## 5'-deoxynucleotidase YBR242W (YBR242W), Saccharomyces cerevisiae

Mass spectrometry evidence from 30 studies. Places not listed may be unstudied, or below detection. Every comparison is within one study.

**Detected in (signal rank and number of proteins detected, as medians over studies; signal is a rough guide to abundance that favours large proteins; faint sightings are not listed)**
• cultured cells: rank 2000 of 3700 (28 studies, middle half 1800 to 2500)

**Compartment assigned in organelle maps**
• cytosol: yeast cells

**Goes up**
• Hsf1 depletion with Msn2/Msn4 deletion vs wild type, at 37 °C for 60 min, in Saccharomyces cerevisiae cells: 8.1× (n=3)
• 2 h recovery vs YPE growth, wild type, in Saccharomyces cerevisiae cells: 2× (n=3)
• desiccated and rehydrated soluble fraction vs total lysate, in clarified lysate of Saccharomyces cerevisiae BY4742 cells from log-phase culture: 1.7× (n=3)

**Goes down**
• tunicamycin (4 h) vs untreated, in wild-type Saccharomyces cerevisiae cells grown in SCD medium: 2.6× (n=4)
• tunicamycin (4 h) vs untreated, in rpn4 deletion cells, in wild-type Saccharomyces cerevisiae cells grown in SCD medium: 1.6× (n=4)
• ups1Δ vs wild type, in Saccharomyces cerevisiae cells grown in synthetic complete glucose medium: 2× (n=4)
• 37 °C for 60 min vs 25 °C, wild type, in Saccharomyces cerevisiae cells: 5.8× (n=3)
• PAN3 deletion vs wild type, in Saccharomyces cerevisiae cells: 2.2× (n=4)
• 2 h glycerol at 37°C vs glucose, wild type, in Saccharomyces cerevisiae BY4741 cells: 2× (n=4)
• 8 mM DTT (2 h) vs untreated, in whole-cell homogenate of Saccharomyces cerevisiae (strain SSY122) cells grown in SCD medium: 3× (n=3)
• 2 ug/ml tunicamycin (3 h) vs untreated, in whole-cell homogenate of Saccharomyces cerevisiae (strain SSY122) cells grown in SCD medium: 1.7× (n=3)
• ethanol vs glucose as carbon source, wild type, in Saccharomyces cerevisiae cells: quantified only in WT glucose (n=4)